Title: Early transcribed membrane protein 4 (PF3D7_0423700) in Plasmodium falciparum [Q8IFM9]

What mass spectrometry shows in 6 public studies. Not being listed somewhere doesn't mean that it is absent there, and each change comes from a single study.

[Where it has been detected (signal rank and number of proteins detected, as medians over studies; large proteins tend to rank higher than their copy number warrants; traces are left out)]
- gametocytes | #5 of 4300 (1 study)
- cultured cells (Plasmodium falciparum with Homo sapiens) | #47 of 2500 (1 study)
- asexual blood stage (Plasmodium falciparum with Homo sapiens) | #540 of 5900 (1 study)
- cultured cells | #540 of 3800 (2 studies, 290 to 800)
- stage V gametocytes | #620 of 2300 (1 study)

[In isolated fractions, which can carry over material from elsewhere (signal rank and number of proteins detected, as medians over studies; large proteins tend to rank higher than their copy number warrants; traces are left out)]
- gametocytes, 25-35% sucrose fraction | #180 of 1600 (1 study)
- gametocytes, 45-60% sucrose fraction | #470 of 1700 (1 study)